## Pseudomonas aeruginosa PA3538 – Probable ATP-binding component of ABC transporter

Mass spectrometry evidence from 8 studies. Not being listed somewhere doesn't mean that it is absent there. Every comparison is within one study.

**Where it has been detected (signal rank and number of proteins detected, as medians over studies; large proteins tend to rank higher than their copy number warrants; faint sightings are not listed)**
- cultured cells (Pseudomonas aeruginosa with Pseudomonas phage phiKZ) [#1400 of 3000 (2 studies, 1100 to 1700)]
- cultured cells [#1600 of 3500 (6 studies, 1000 to 2000)]
- intracellular in epithelial cells (Pseudomonas aeruginosa with Homo sapiens) [#2000 of 4200 (1 study)]
- cultured cells (Pseudomonas aeruginosa with Pseudomonas phage WCHPA-P1) [#2200 of 3400 (1 study)]